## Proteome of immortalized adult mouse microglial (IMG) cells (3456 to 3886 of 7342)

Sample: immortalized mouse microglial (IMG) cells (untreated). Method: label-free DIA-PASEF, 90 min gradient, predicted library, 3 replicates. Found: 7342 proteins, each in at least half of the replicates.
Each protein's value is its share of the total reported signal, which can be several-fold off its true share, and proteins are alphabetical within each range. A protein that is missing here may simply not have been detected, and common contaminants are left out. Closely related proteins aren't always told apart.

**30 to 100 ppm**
Gene	Protein
Aars2	Alanine--tRNA ligase, mitochondrial
Aarsd1	Alanyl-tRNA editing protein Aarsd1
Abcg1	ATP-binding cassette sub-family G member 1
Abi3	ABI gene family member 3
Abitram	Protein Abitram
Abraxas1	BRCA1-A complex subunit Abraxas 1
Abt1	Activator of basal transcription 1
Acp2	Lysosomal acid phosphatase
Acsf3	Malonate--CoA ligase ACSF3, mitochondrial
Adck1	AarF domain-containing protein kinase 1
Adgre1	Adhesion G protein-coupled receptor E1
Afg2a	ATPase family gene 2 protein homolog A
Akap1	A-kinase anchor protein 1, mitochondrial
Akap10	A-kinase anchor protein 10, mitochondrial
Akap8l	A-kinase anchor protein 8-like
Aldh6a1	Methylmalonate-semialdehyde/malonate-semialdehyde dehydrogenase [acylating], mitochondrial
Alg1	Chitobiosyldiphosphodolichol beta-mannosyltransferase
Ankrd52	Serine/threonine-protein phosphatase 6 regulatory ankyrin repeat subunit C
Arhgap22	Rho GTPase-activating protein 22
Arhgef10l	Rho guanine nucleotide exchange factor 10-like protein
Arid1b	AT-rich interactive domain-containing protein 1B
Armt1	Damage-control phosphatase ARMT1
Arsb	Arylsulfatase B
Ascc3	Activating signal cointegrator 1 complex subunit 3
Aspscr1	Tether containing UBX domain for GLUT4
Atad2b	ATPase family, AAA domain-containing 2B
Ate1	Arginyl-tRNA--protein transferase 1
Atf7ip	Activating transcription factor 7-interacting protein 1
Atg3	Ubiquitin-like-conjugating enzyme ATG3
Atg4b	Cysteine protease ATG4B
Atp7a	Copper-transporting ATPase 1
Atp8a1	Phospholipid-transporting ATPase IA
Atp8b4	Phospholipid-transporting ATPase
Atpaf1	ATP synthase mitochondrial F1 complex assembly factor 1
Atxn3	Ataxin-3
Bag2	BAG family molecular chaperone regulator 2
Baiap2	BAR/IMD domain-containing adapter protein 2
Baz1a	Bromodomain adjacent to zinc finger domain protein 1A
Baz2b	Bromodomain adjacent to zinc finger domain protein 2B
Bcl7a	B-cell CLL/lymphoma 7 protein family member A
Bin2	Bridging integrator 2
Bloc1s3	Biogenesis of lysosome-related organelles complex 1 subunit 3
Bnip1	Vesicle transport protein SEC20
Bud13	BUD13 homolog
Cab39l	Calcium-binding protein 39-like
Cald1	Caldesmon 1
Capn5	Calpain-5
Carnmt1	Carnosine N-methyltransferase
Cask	Peripheral plasma membrane protein CASK
Casp9	Caspase-9
Ccdc124	Coiled-coil domain-containing protein 124
Ccdc91	Coiled-coil domain-containing protein 91
Ccnt1	Cyclin-T1
Ccz1	Vacuolar fusion protein CCZ1 homolog
Cd200r1	Cell surface glycoprotein CD200 receptor 1
Cd81	CD81 antigen
Cdc123	Translation initiation factor eIF2 assembly protein
Cetn2	Centrin-2
Champ1	Chromosome alignment-maintaining phosphoprotein 1
Chchd2	Coiled-coil-helix-coiled-coil-helix domain-containing protein 2
Chd3	DNA helicase
Chm	Rab proteins geranylgeranyltransferase component A 1
Chmp1a	Charged multivesicular body protein 1a
Chrac1	Chromatin accessibility complex protein 1
Cks1b	Cyclin-dependent kinases regulatory subunit 1
Cmc1	COX assembly mitochondrial protein homolog
Cnp	2',3'-cyclic-nucleotide 3'-phosphodiesterase
Cnpy4	Protein canopy homolog 4
Cog2	Conserved oligomeric Golgi complex subunit 2
Cog4	Conserved oligomeric Golgi complex subunit 4
Cops7a	COP9 signalosome complex subunit 7a
Coq4	Ubiquinone biosynthesis protein COQ4 homolog, mitochondrial
Coq9	Ubiquinone biosynthesis protein COQ9, mitochondrial
Crlf3	Cytokine receptor-like factor 3
Crnkl1	Crooked neck-like protein 1
Crot	Peroxisomal carnitine O-octanoyltransferase
Csnk1d	Casein kinase I isoform delta
Ctc1	CST complex subunit CTC1
Cttnbp2nl	CTTNBP2 N-terminal-like protein
Cul4a	Cullin-4A
Custos	Protein CUSTOS
Cux1	Homeobox protein cut-like 1
Cyb5r4	Cytochrome b5 reductase 4
Cyp51a1	Lanosterol 14-alpha demethylase
Czib	CXXC motif containing zinc binding protein
Daglb	Diacylglycerol lipase-beta
Dcaf4	DDB1 and CUL4-associated factor 4
Dck	Deoxycytidine kinase
Dctn6	Dynactin subunit 6
Dcun1d1	DCN1-like protein 1
Ddx28	Probable ATP-dependent RNA helicase DDX28
Dera	Deoxyribose-phosphate aldolase
Dido1	Death-inducer obliterator 1
Dlg1	Disks large homolog 1
Dnajb1	DnaJ homolog subfamily B member 1
Dpf2	Zinc finger protein ubi-d4
Dph1	2-(3-amino-3-carboxypropyl)histidine synthase subunit 1
Dph5	Diphthine methyl ester synthase
Dph7	Diphthine methyltransferase
Dpy19l1	Protein C-mannosyl-transferase DPY19L1
Dtx3l	E3 ubiquitin-protein ligase DTX3L
Ecd	Protein ecdysoneless homolog
Ei24	Etoposide-induced protein 2.4
Eif2d	Eukaryotic translation initiation factor 2D
Eif4e2	Eukaryotic translation initiation factor 4E type 2
Eif4ebp2	Eukaryotic translation initiation factor 4E-binding protein 2
Elf1	ETS-related transcription factor Elf-1
Ell	RNA polymerase II elongation factor ELL
Entpd7	Ectonucleoside triphosphate diphosphohydrolase 7
Eps15l1	Epidermal growth factor receptor substrate 15-like 1
Evi5l	Ecotropic viral integration site 5-like
Exoc6b	Exocyst complex component 6B
Exosc6	Exosome complex component MTR3
Fahd2a	Oxaloacetate tautomerase Fahd2a, mitochondrial
Faim	Fas apoptotic inhibitory molecule 1
Fam133b	Protein FAM133B
Fam185a	Protein FAM185A
Fam210a	Protein FAM210A
Fam76b	Protein FAM76B
Fam91a1	Protein FAM91A1
Fastkd2	FAST kinase domain-containing protein 2, mitochondrial
Fcer1g	High affinity immunoglobulin epsilon receptor subunit gamma
Fcgr4	Low affinity immunoglobulin gamma Fc region receptor III-A
Fcho2	F-BAR domain only protein 2
Fes	Tyrosine-protein kinase Fes/Fps
Filip1	Filamin-A-interacting protein 1
Fis1	Mitochondrial fission 1 protein
Fli1	Friend leukemia integration 1 transcription factor
Fxn	Frataxin, mitochondrial
Fyb1	FYN-binding protein 1
Gabarapl2	Gamma-aminobutyric acid receptor-associated protein-like 2
Gadd45gip1	Large ribosomal subunit protein mL64
Gale	UDP-glucose 4-epimerase
Gan	Gigaxonin
Gas7	Growth arrest-specific protein 7
Gdf3	Growth/differentiation factor 3
Gemin7	Gem-associated protein 7
Glrx2	Glutaredoxin-2, mitochondrial
Gne	Bifunctional UDP-N-acetylglucosamine 2-epimerase/N-acetylmannosamine kinase
Gnpat	Dihydroxyacetone phosphate acyltransferase
Gnpnat1	Glucosamine 6-phosphate N-acetyltransferase
Golga2	Golgin subfamily A member 2
Gosr2	Golgi SNAP receptor complex member 2
Gpatch4	G patch domain-containing protein 4
Gpn1	GPN-loop GTPase 1
Gpr107	Protein GPR107
Gpr137b	Integral membrane protein GPR137B
Grk2	Beta-adrenergic receptor kinase 1
Gtf3c3	General transcription factor IIIC, polypeptide 3
Gvin1	Interferon-induced very large GTPase 1
Hacd2	Very-long-chain (3R)-3-hydroxyacyl-CoA dehydratase 2
Hbs1l	HBS1-like protein
Hdac3	Histone deacetylase 3
Hectd1	E3 ubiquitin-protein ligase HECTD1
Helb	DNA helicase B
Hide1	Protein HIDE1
Hsdl2	Hydroxysteroid dehydrogenase-like protein 2
Hspa13	Heat shock 70 kDa protein 13
Hypk	Huntingtin-interacting protein K
Idua	Alpha-L-iduronidase
Ifi204	Interferon-activable protein 204
Ifi30	Gamma-interferon-inducible lysosomal thiol reductase
Ikbkb	Inhibitor of nuclear factor kappa-B kinase subunit beta
Ilvbl	2-hydroxyacyl-CoA lyase 2
Incenp	Inner centromere protein
Ints2	Integrator complex subunit 2
Ireb2	Iron-responsive element-binding protein 2
Irgm1	Immunity-related GTPase family M protein 1
Itm2b	Integral membrane protein 2B
Itprid2	Protein ITPRID2
Jak3	Tyrosine-protein kinase JAK3
Jarid2	Protein Jumonji
Jmjd1c	Probable JmjC domain-containing histone demethylation protein 2C
Kdm2a	Lysine-specific demethylase 2A
Kdm3b	Lysine-specific demethylase 3B
Kif11	Kinesin-like protein KIF11
Kif13a	Kinesin-like protein KIF13A
Kif1c	Kinesin-like protein KIF1C
Kif4	Chromosome-associated kinesin KIF4
Kin	DNA/RNA-binding protein KIN17
Kmt2c	Histone-lysine N-methyltransferase 2C
Lamtor3	Ragulator complex protein LAMTOR3
Limk2	LIM domain kinase 2
Lmbr1	Limb region 1 protein
Lmbrd1	Lysosomal cobalamin transport escort protein LMBD1
Lmf2	Lipase maturation factor 2
Lpcat1	Lysophosphatidylcholine acyltransferase 1
Lrrc41	Leucine-rich repeat-containing protein 41
Lxn	Latexin
Map1lc3b	Microtubule-associated protein 1 light chain 3 beta
Map3k4	Mitogen-activated protein kinase kinase kinase 4
Map4k4	Mitogen-activated protein kinase kinase kinase kinase 4
Map7d1	MAP7 domain-containing protein 1
Mapk8	Mitogen-activated protein kinase 8
Mapre2	Microtubule-associated protein RP/EB family member 2
Marchf5	E3 ubiquitin-protein ligase MARCHF5
Mars2	Methionine--tRNA ligase, mitochondrial
Mboat7	Membrane-bound acylglycerophosphatidylinositol O-acyltransferase MBOAT7
Mcmbp	Mini-chromosome maintenance complex-binding protein
Mcu	Calcium uniporter protein, mitochondrial
Med20	Mediator of RNA polymerase II transcription subunit 20
Med25	Mediator of RNA polymerase II transcription subunit 25
Mgat1	Alpha-1,3-mannosyl-glycoprotein 2-beta-N-acetylglucosaminyltransferase
Mgat2	Alpha-1,6-mannosyl-glycoprotein 2-beta-N-acetylglucosaminyltransferase
Milr1	Allergin-1
Mis18bp1	Mis18-binding protein 1
Mkrn1	E3 ubiquitin-protein ligase makorin-1
Mmaa	Methylmalonic aciduria type A homolog, mitochondrial
Mob3a	MOB kinase activator 3A
Mob4	MOB-like protein phocein
Mrpl32	Large ribosomal subunit protein bL32m
Mrpl38	Large ribosomal subunit protein mL38
Mrpl43	Large ribosomal subunit protein mL43
Mrpl50	Large ribosomal subunit protein mL50
Mrpl55	Large ribosomal subunit protein mL55
Mrps15	Small ribosomal subunit protein uS15m
Mrps23	Small ribosomal subunit protein mS23
Mrps24	Small ribosomal subunit protein uS3m
Mrps28	Small ribosomal subunit protein bS1m
Mrrf	Ribosome-recycling factor, mitochondrial
Mtm1	Myotubularin
Myh10	Myosin-10
Nacc1	Nucleus accumbens-associated protein 1
Naf1	H/ACA ribonucleoprotein complex non-core subunit NAF1
Nanp	N-acylneuraminate-9-phosphatase
Napg	Gamma-soluble NSF attachment protein
Ncapg2	Condensin-2 complex subunit G2
Ndufa6	NADH dehydrogenase [ubiquinone] 1 alpha subcomplex subunit 6
Ndufaf3	NADH dehydrogenase [ubiquinone] 1 alpha subcomplex assembly factor 3
Ndufaf5	Arginine-hydroxylase NDUFAF5, mitochondrial
Ndufb10	NADH dehydrogenase [ubiquinone] 1 beta subcomplex subunit 10
Nedd8	Ubiquitin-like protein NEDD8
Nek6	Serine/threonine-protein kinase Nek6
Nelfb	Negative elongation factor B
Nemp1	Nuclear envelope integral membrane protein 1
Nfatc2	Nuclear factor of activated T-cells, cytoplasmic 2
Nfxl1	Nuclear transcription factor, X-box-binding-like 1
Nhlrc2	NHL repeat-containing protein 2
Nkap	NF-kappa-B-activating protein
Nlrp1a	NACHT, LRR and PYD domains-containing protein 1a
Nmi	N-myc-interactor
Nmt2	Glycylpeptide N-tetradecanoyltransferase 2
Nopchap1	NOP protein chaperone 1
Nrp2	Neuropilin-2
Nsmce2	E3 SUMO-protein ligase NSE2
Nsun4	5-cytosine rRNA methyltransferase NSUN4
Nt5dc1	5'-nucleotidase domain-containing protein 1
Nudt3	Diphosphoinositol polyphosphate phosphohydrolase 1
Oas1a	2'-5'-oligoadenylate synthase 1A
Orc3	Origin recognition complex subunit 3
Oxnad1	Oxidoreductase NAD-binding domain-containing protein 1
Oxsm	3-oxoacyl-[acyl-carrier-protein] synthase, mitochondrial
Pacs1	Phosphofurin acidic cluster sorting protein 1
Pars2	Probable proline--tRNA ligase, mitochondrial
Pcbd2	Pterin-4-alpha-carbinolamine dehydratase 2
Pcid2	PCI domain-containing protein 2
Pcnp	PEST proteolytic signal-containing nuclear protein
Pcnt	Pericentrin
Pdcd5	Programmed cell death protein 5
Pdcl	Phosducin-like protein
Pdcl3	Phosducin-like protein 3
Peds1	Plasmanylethanolamine desaturase 1
Pef1	Peflin
Pex10	Peroxisome biogenesis factor 10
Pfn3	Profilin-3
Pgap1	GPI inositol-deacylase
Pgpep1	Pyroglutamyl-peptidase 1
Phf10	PHD finger protein 10
Phf23	PHD finger protein 23
Phf6	PHD finger protein 6
Phip	PH-interacting protein
Phka2	Phosphorylase b kinase regulatory subunit alpha, liver isoform
Pi4ka	Phosphatidylinositol 4-kinase alpha
Piezo1	Piezo-type mechanosensitive ion channel component 1
Pinx1	PIN2/TERF1-interacting telomerase inhibitor 1
Pisd	Phosphatidylserine decarboxylase proenzyme, mitochondrial
Pkp2	Plakophilin-2
Plcb3	1-phosphatidylinositol 4,5-bisphosphate phosphodiesterase beta-3
Pole	DNA polymerase epsilon catalytic subunit A
Polr1f	DNA-directed RNA polymerase I subunit RPA43
Polr3a	DNA-directed RNA polymerase subunit
Polrmt	DNA-directed RNA polymerase, mitochondrial
Ppil2	RING-type E3 ubiquitin-protein ligase PPIL2
Ppip5k2	Inositol hexakisphosphate and diphosphoinositol-pentakisphosphate kinase 2
Ppp1r9b	Neurabin-2
Ppp2r5a	Serine/threonine-protein phosphatase 2A 56 kDa regulatory subunit alpha isoform
Ppp3cb	Serine/threonine-protein phosphatase 2B catalytic subunit beta isoform
Prepl	Prolyl endopeptidase-like
Prkra	Interferon-inducible double-stranded RNA-dependent protein kinase activator A
Prpsap1	Phosphoribosyl pyrophosphate synthase-associated protein 1
Ptgir	Prostacyclin receptor
Pts	6-pyruvoyl tetrahydrobiopterin synthase
Pusl1	tRNA pseudouridine synthase-like 1
Pxn	Paxillin
Pygl	Glycogen phosphorylase, liver form
Qrich1	Transcriptional regulator QRICH1
Qsox2	Sulfhydryl oxidase 2
Rab12	Ras-related protein Rab-12
Rab4b	Ras-related protein Rab-4B
Rabep1	Rab GTPase-binding effector protein 1
Rabggtb	Geranylgeranyl transferase type-2 subunit beta
Rabl3	Rab-like protein 3
Rasa3	Ras GTPase-activating protein 3
Rasgrp3	RAS, guanyl-releasing protein 3
Rbfa	Putative ribosome-binding factor A, mitochondrial
Rbm34	RNA-binding protein 34
Rbm5	RNA-binding protein 5
Relch	RAB11-binding protein RELCH
Rfk	Riboflavin kinase
Rhot2	Mitochondrial Rho GTPase 2
Riok3	Serine/threonine-protein kinase RIO3
Rnaseh2c	Ribonuclease H2 subunit C
Rnf114	E3 ubiquitin-protein ligase RNF114
Rnf40	E3 ubiquitin-protein ligase BRE1B
RO60	RNA-binding protein Ro60
Romo1	Reactive oxygen species modulator 1
Rpe	Ribulose-phosphate 3-epimerase
Rpl38	Large ribosomal subunit protein eL38
Rpp14	Ribonuclease P protein subunit p14
Rpusd4	Pseudouridylate synthase RPUSD4, mitochondrial
Rsf1	Remodeling and spacing factor 1
Sap30bp	SAP30-binding protein
Scaf4	SR-related and CTD-associated factor 4
Sco1	Protein SCO1 homolog, mitochondrial
Scrib	Protein scribble homolog
Scyl2	SCY1-like protein 2
Scyl3	Protein-associating with the carboxyl-terminal domain of ezrin
Sec11c	Signal peptidase complex catalytic subunit SEC11C
Selenof	Selenoprotein F
Sepsecs	O-phosphoseryl-tRNA(Sec) selenium transferase
Septin8	Septin-8
Sft2d2	Vesicle transport protein SFT2B
Sgf29	SAGA-associated factor 29
Sgpp1	Sphingosine-1-phosphate phosphatase 1
Sh3kbp1	SH3 domain-containing kinase-binding protein 1
Shcbp1	SHC SH2 domain-binding protein 1
Sirt2	NAD-dependent protein deacetylase sirtuin-2
Slc11a2	Natural resistance-associated macrophage protein 2
Slc12a2	Solute carrier family 12 member 2
Slc12a7	Solute carrier family 12 member 7
Slc15a4	Solute carrier family 15 member 4
Slc25a45	Solute carrier family 25 member 45
Slc35c1	GDP-fucose transporter 1
Slc39a10	Zinc transporter ZIP10
Slc39a6	Zinc transporter ZIP6
Slc44a1	Choline transporter-like protein 1
Slc4a2	Anion exchange protein 2
Slc6a8	Sodium- and chloride-dependent creatine transporter 1
Slc9a1	Sodium/hydrogen exchanger 1
Smad2	Mothers against decapentaplegic homolog 2
Smg9	Nonsense-mediated mRNA decay factor SMG9
Snx16	Sorting nexin-16
Snx8	Sorting nexin-8
Sp110	Sp110 nuclear body protein
Spg7	Mitochondrial inner membrane m-AAA protease component paraplegin
Sphk2	Sphingosine kinase 2
Spred1	Sprouty-related, EVH1 domain-containing protein 1
Srfbp1	Serum response factor-binding protein 1
Srpk2	SRSF protein kinase 2
Stk38	Serine/threonine-protein kinase 38
Stn1	CST complex subunit STN1
Stx5	Syntaxin-5
Stx8	Syntaxin-8
Tab1	TGF-beta-activated kinase 1 and MAP3K7-binding protein 1
Tatdn1	Deoxyribonuclease TATDN1
Tatdn2	TatD DNase domain-containing 2
Tbc1d17	TBC1 domain family member 17
Tbc1d22a	TBC1 domain family member 22A
Tbc1d23	TBC1 domain family member 23
Tbca	Tubulin-specific chaperone A
Tdp1	Tyrosyl-DNA phosphodiesterase 1
Thoc7	THO complex subunit 7 homolog
Timm21	Mitochondrial import inner membrane translocase subunit Tim21
Tlk1	Serine/threonine-protein kinase tousled-like 1
Tmed1	Transmembrane emp24 domain-containing protein 1
Tmem106b	Transmembrane protein 106B
Tmem168	Transmembrane protein 168
Tmem209	Transmembrane protein 209
Tmem87a	Transmembrane protein 87A
Tmsb10	Thymosin beta-10
Tmtc3	Protein O-mannosyl-transferase TMTC3
Tmub1	Transmembrane and ubiquitin-like domain-containing protein 1
Tnfaip2	Tumor necrosis factor alpha-induced protein 2
Tor1a	Torsin-1A
Tor3a	Torsin-3A
Traf2	TNF receptor-associated factor 2
Trappc1	Trafficking protein particle complex subunit 1
Trappc13	Trafficking protein particle complex subunit 13
Trappc3	Trafficking protein particle complex subunit 3
Trrap	Transformation/transcription domain-associated protein
Tspan31	Tetraspanin-31
Ttc33	Tetratricopeptide repeat protein 33
Tvp23b	Golgi apparatus membrane protein TVP23 homolog B
Txnl4a	Thioredoxin-like protein 4A
Ube2e3/Ube2e2	Ubiquitin-conjugating enzyme E2 E3
Ube2r2	Ubiquitin-conjugating enzyme E2 R2
Ube3c	Ubiquitin-protein ligase E3C
Ubl7	Ubiquitin-like protein 7
Ublcp1	Ubiquitin-like domain-containing CTD phosphatase 1
Ubxn7	UBX domain-containing protein 7
Uck2	Uridine-cytidine kinase 2
Ugdh	UDP-glucose 6-dehydrogenase
Upf2	Regulator of nonsense transcripts 2
Uqcr10	Cytochrome b-c1 complex subunit 9
Urb1	Nucleolar pre-ribosomal-associated protein 1
Utrn	Utrophin
Uvrag	UV radiation resistance-associated protein
Vbp1	Prefoldin subunit 3
Vps26c	Vacuolar protein sorting-associated protein 26C
Vps4a	Vacuolar protein sorting-associated protein 4A
Vrk2	Serine/threonine-protein kinase VRK2
Vta1	Vacuolar protein sorting-associated protein VTA1 homolog
Washc1	WASH complex subunit 1
Washc3	WASH complex subunit 3
Wdfy3	WD repeat and FYVE domain-containing protein 3
Wdr4	tRNA (guanine-N(7)-)-methyltransferase non-catalytic subunit WDR4
Wdr7	WD repeat-containing protein 7
Wdr73	Integrator complex assembly factor WDR73
Wrap53	Telomerase Cajal body protein 1
Xrcc6	X-ray repair cross-complementing protein 6
Yars1	Tyrosine--tRNA ligase, cytoplasmic
Yif1b	Protein YIF1B
Zcchc17	Zinc finger CCHC domain-containing protein 17
Zfand1	AN1-type zinc finger protein 1
Zfp36l2	mRNA decay activator protein ZFP36L2
Zfx	Zinc finger X-chromosomal protein
Zmym2	Zinc finger MYM-type protein 2
Zmynd8	Zinc finger, MYND-type-containing 8
Znf512	Zinc finger protein 512
Zyx	Zyxin
Zzef1	Zinc finger ZZ-type and EF-hand domain-containing protein 1